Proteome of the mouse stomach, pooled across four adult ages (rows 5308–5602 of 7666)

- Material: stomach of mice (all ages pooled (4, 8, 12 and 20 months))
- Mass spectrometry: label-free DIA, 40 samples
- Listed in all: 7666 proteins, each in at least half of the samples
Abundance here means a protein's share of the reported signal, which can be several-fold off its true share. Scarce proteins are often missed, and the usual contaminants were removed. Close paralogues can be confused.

5308. Agap3 | 7 ppm
5309. Hgfac | 7 ppm
5310. Spg21 | 7 ppm
5311. Calcrl | 7 ppm
5312. Usp16 | 7 ppm
5313. Mrps18c | 7 ppm
5314. Exosc2 | 7 ppm
5315. Grem2 | 7 ppm
5316. Cibar2 | 7 ppm
5317. Eef1a2 | 7 ppm
5318. Top3b | 7 ppm
5319. Smyd5 | 7 ppm
5320. Impact | 7 ppm
5321. Nf2 | 7 ppm
5322. Stbd1 | 7 ppm
5323. Pgam2 | 7 ppm
5324. Q8WUR0 – Protein C19orf12 homolog | 7 ppm
5325. Pign | 7 ppm
5326. Napb | 7 ppm
5327. Rab11fip5 | 7 ppm
5328. Colec12 | 7 ppm
5329. Irf2bp1 | 7 ppm
5330. Zc3h13 | 6.9 ppm
5331. Hax1 | 6.9 ppm
5332. Plekha1 | 6.9 ppm
5333. Gemin4 | 6.9 ppm
5334. Penk | 6.9 ppm
5335. Wdsub1 | 6.9 ppm
5336. Mthfd2 | 6.9 ppm
5337. Dido1 | 6.9 ppm
5338. Ap3s2 | 6.9 ppm
5339. Pah | 6.9 ppm
5340. Dbr1 | 6.9 ppm
5341. Fbxo7 | 6.9 ppm
5342. Bicdl2 | 6.9 ppm
5343. Tdrd7 | 6.9 ppm
5344. Ipo13 | 6.9 ppm
5345. Wdr91 | 6.9 ppm
5346. Ca8 | 6.8 ppm
5347. Bcar1 | 6.8 ppm
5348. Efnb1 | 6.8 ppm
5349. Rbm15 | 6.8 ppm
5350. Parvb | 6.8 ppm
5351. Xxylt1 | 6.8 ppm
5352. Ap1s3 | 6.8 ppm
5353. Pex19 | 6.8 ppm
5354. Pet117 | 6.8 ppm
5355. C5 | 6.8 ppm
5356. Pde3a | 6.8 ppm
5357. Ltn1 | 6.8 ppm
5358. Vps37c | 6.8 ppm
5359. Dab2ip | 6.8 ppm
5360. Cxcl12 | 6.8 ppm
5361. Tmem143 | 6.8 ppm
5362. Atg12 | 6.8 ppm
5363. Rabep1 | 6.8 ppm
5364. Mrpl51 | 6.8 ppm
5365. Nrcam | 6.8 ppm
5366. Hpd | 6.8 ppm
5367. Fgd4 | 6.8 ppm
5368. Atxn7l3b | 6.8 ppm
5369. Aif1 | 6.8 ppm
5370. Utp3 | 6.8 ppm
5371. Arhgap6 | 6.8 ppm
5372. Senp3 | 6.8 ppm
5373. Trmt1 | 6.8 ppm
5374. Edem2 | 6.8 ppm
5375. Il12b | 6.7 ppm
5376. Bmp2k | 6.7 ppm
5377. Wdr26 | 6.7 ppm
5378. Pum1 | 6.7 ppm
5379. Ppp1r18 | 6.7 ppm
5380. Abhd13 | 6.7 ppm
5381. Tbcel | 6.7 ppm
5382. Mtmr1 | 6.7 ppm
5383. Pom121 | 6.7 ppm
5384. Nol6 | 6.7 ppm
5385. Lrch1 | 6.7 ppm
5386. Cybb | 6.7 ppm
5387. Tcf25 | 6.7 ppm
5388. Ppil2 | 6.7 ppm
5389. Pstk | 6.7 ppm
5390. Tmem115 | 6.7 ppm
5391. Dhx57 | 6.7 ppm
5392. Tmem126b | 6.7 ppm
5393. Cnot3 | 6.7 ppm
5394. Fer1l6 | 6.7 ppm
5395. Tmem201 | 6.7 ppm
5396. Nifk | 6.6 ppm
5397. Tmf1 | 6.6 ppm
5398. Pnpla8 | 6.6 ppm
5399. Mblac2 | 6.6 ppm
5400. Bri3bp | 6.6 ppm
5401. Ankrd54 | 6.6 ppm
5402. Trex1 | 6.6 ppm
5403. Aagab | 6.6 ppm
5404. Stim2 | 6.6 ppm
5405. Cwf19l1 | 6.6 ppm
5406. Tagln3 | 6.6 ppm
5407. Ccdc146 | 6.6 ppm
5408. Eif2ak2 | 6.6 ppm
5409. Ranbp9 | 6.6 ppm
5410. Tpd52l1 | 6.6 ppm
5411. Fam210b | 6.6 ppm
5412. Gpx7 | 6.6 ppm
5413. Hsd17b7 | 6.6 ppm
5414. Zfand1 | 6.6 ppm
5415. Cnnm3 | 6.6 ppm
5416. C8g | 6.6 ppm
5417. Clp1 | 6.6 ppm
5418. Dusp22 | 6.6 ppm
5419. Gas6 | 6.5 ppm
5420. Xrn1 | 6.5 ppm
5421. Ppp2r5b | 6.5 ppm
5422. Pus1 | 6.5 ppm
5423. Chka | 6.5 ppm
5424. Zdhhc20 | 6.5 ppm
5425. Usp48 | 6.5 ppm
5426. Tbxas1 | 6.5 ppm
5427. Dvl3 | 6.5 ppm
5428. Cox15 | 6.5 ppm
5429. Clcn4 | 6.5 ppm
5430. Sdhaf2 | 6.5 ppm
5431. Uroc1 | 6.5 ppm
5432. Dnaja4 | 6.5 ppm
5433. Dram2 | 6.5 ppm
5434. Ptpn2 | 6.5 ppm
5435. C2cd2 | 6.5 ppm
5436. Pym1 | 6.5 ppm
5437. Pold2 | 6.5 ppm
5438. Samd4a | 6.5 ppm
5439. Adck5 | 6.5 ppm
5440. Zbtb7a | 6.5 ppm
5441. Atp11b | 6.5 ppm
5442. Gabarapl2 | 6.5 ppm
5443. Tmem9b | 6.5 ppm
5444. Ptk2b | 6.5 ppm
5445. Cep43 | 6.4 ppm
5446. Mfap1a/Mfap1b | 6.4 ppm
5447. BC016579 | 6.4 ppm
5448. Aftph | 6.4 ppm
5449. Gls2 | 6.4 ppm
5450. Mycbp2 | 6.4 ppm
5451. Wdr75 | 6.4 ppm
5452. Slc35f6 | 6.4 ppm
5453. Arsa | 6.4 ppm
5454. Xpot | 6.4 ppm
5455. Daglb | 6.4 ppm
5456. Hfe | 6.4 ppm
5457. Ubr2 | 6.4 ppm
5458. Bloc1s1 | 6.4 ppm
5459. Rab3b | 6.4 ppm
5460. Iqsec1 | 6.4 ppm
5461. Abi2 | 6.4 ppm
5462. Adat2 | 6.4 ppm
5463. Tbc1d23 | 6.4 ppm
5464. Tnrc6b | 6.4 ppm
5465. Chmp7 | 6.4 ppm
5466. Pabpc6 | 6.4 ppm
5467. Dclk2 | 6.4 ppm
5468. Mtmr3 | 6.4 ppm
5469. Tdrd3 | 6.3 ppm
5470. Ocln | 6.3 ppm
5471. Cadm4 | 6.3 ppm
5472. Mboat2 | 6.3 ppm
5473. Il36rn | 6.3 ppm
5474. Uqcc1 | 6.3 ppm
5475. Tfb1m | 6.3 ppm
5476. Kiaa0513 | 6.3 ppm
5477. Rprd2 | 6.3 ppm
5478. Prp4k | 6.3 ppm
5479. Ints9 | 6.3 ppm
5480. Serpina12 | 6.3 ppm
5481. Irak4 | 6.3 ppm
5482. Pum2 | 6.3 ppm
5483. Etnk1 | 6.3 ppm
5484. Rab3ip | 6.3 ppm
5485. Nudt13 | 6.3 ppm
5486. Hdac10 | 6.3 ppm
5487. Stau2 | 6.3 ppm
5488. Adam17 | 6.3 ppm
5489. Akap10 | 6.3 ppm
5490. Cyp2c37 | 6.3 ppm
5491. Ggcx | 6.3 ppm
5492. Tssc4 | 6.3 ppm
5493. Phf2 | 6.3 ppm
5494. Grb7 | 6.3 ppm
5495. Epb41l3 | 6.3 ppm
5496. Irgm2 | 6.3 ppm
5497. Thoc7 | 6.3 ppm
5498. Vps13d | 6.3 ppm
5499. Ascc1 | 6.3 ppm
5500. Ddhd2 | 6.2 ppm
5501. Stard13 | 6.2 ppm
5502. Proc | 6.2 ppm
5503. Atp9b | 6.2 ppm
5504. Gramd4 | 6.2 ppm
5505. Smug1 | 6.2 ppm
5506. Tacc2 | 6.2 ppm
5507. Arhgap24 | 6.2 ppm
5508. Cmip | 6.2 ppm
5509. Slc1a2 | 6.2 ppm
5510. Ormdl3 | 6.2 ppm
5511. Rhod | 6.2 ppm
5512. Polr3c | 6.2 ppm
5513. Tyms | 6.2 ppm
5514. Gnl3 | 6.2 ppm
5515. Nefl | 6.2 ppm
5516. Tlcd3a | 6.2 ppm
5517. Kmt2c | 6.2 ppm
5518. Adar | 6.2 ppm
5519. Agfg2 | 6.2 ppm
5520. Gramd2b | 6.2 ppm
5521. Mtif3 | 6.2 ppm
5522. Glmn | 6.2 ppm
5523. Nup42 | 6.2 ppm
5524. Mib1 | 6.2 ppm
5525. Ppil3 | 6.2 ppm
5526. Fhod1 | 6.2 ppm
5527. Trp53i11 | 6.2 ppm
5528. Phaf1 | 6.2 ppm
5529. Dcaf11 | 6.2 ppm
5530. Tbk1 | 6.2 ppm
5531. Ece1 | 6.2 ppm
5532. Tsc22d3 | 6.2 ppm
5533. Scin | 6.2 ppm
5534. Rpp14 | 6.2 ppm
5535. Pcif1 | 6.2 ppm
5536. Arhgef40 | 6.2 ppm
5537. Pld1 | 6.1 ppm
5538. Sumf1 | 6.1 ppm
5539. Wwp1 | 6.1 ppm
5540. Pla2g4e | 6.1 ppm
5541. Paxbp1 | 6.1 ppm
5542. Sepsecs | 6.1 ppm
5543. Fbxl8 | 6.1 ppm
5544. Nol7 | 6.1 ppm
5545. Lsamp | 6.1 ppm
5546. Stk3 | 6.1 ppm
5547. Slc25a40 | 6.1 ppm
5548. Igkv14-111 | 6.1 ppm
5549. Kctd10 | 6.1 ppm
5550. Cnnm4 | 6.1 ppm
5551. Psen2 | 6.1 ppm
5552. Rfc5 | 6.1 ppm
5553. Pde1b | 6.1 ppm
5554. Ptcd2 | 6.1 ppm
5555. Map4k3 | 6.1 ppm
5556. Znf592 | 6.1 ppm
5557. B4galnt3 | 6.1 ppm
5558. Ripor1 | 6.1 ppm
5559. P3h1 | 6.1 ppm
5560. Aasdhppt | 6.1 ppm
5561. Fkbp7 | 6 ppm
5562. Pop5 | 6 ppm
5563. Tdrkh | 6 ppm
5564. Ptpn21 | 6 ppm
5565. Mrpl57 | 6 ppm
5566. Pla2g10 | 6 ppm
5567. Ttc27 | 6 ppm
5568. Mndal | 6 ppm
5569. Arhgap21 | 6 ppm
5570. Cdh11 | 6 ppm
5571. Steap4 | 6 ppm
5572. Ighv5-16 | 6 ppm
5573. Ralgapa1 | 6 ppm
5574. Fhit | 6 ppm
5575. Gpkow | 6 ppm
5576. Muc19 | 6 ppm
5577. Lamb3 | 6 ppm
5578. Igkv3-5 | 6 ppm
5579. Klk1b22 | 6 ppm
5580. Rab33a | 6 ppm
5581. Evi5 | 6 ppm
5582. Cyp2b10 | 6 ppm
5583. Exosc5 | 6 ppm
5584. Rabepk | 6 ppm
5585. Foxa1 | 5.9 ppm
5586. Arhgap27 | 5.9 ppm
5587. Serpina6 | 5.9 ppm
5588. Vnn1 | 5.9 ppm
5589. Rasl10b | 5.9 ppm
5590. Entpd4 | 5.9 ppm
5591. Kptn | 5.9 ppm
5592. Cnot10 | 5.9 ppm
5593. Ctdnep1 | 5.9 ppm
5594. Lats1 | 5.9 ppm
5595. Rnf214 | 5.9 ppm
5596. Gtpbp8 | 5.9 ppm
5597. Naa35 | 5.9 ppm
5598. Gbp3 | 5.9 ppm
5599. Micall1 | 5.9 ppm
5600. Tbc1d10b | 5.9 ppm
5601. Agap1 | 5.9 ppm
5602. Zfand6 | 5.9 ppm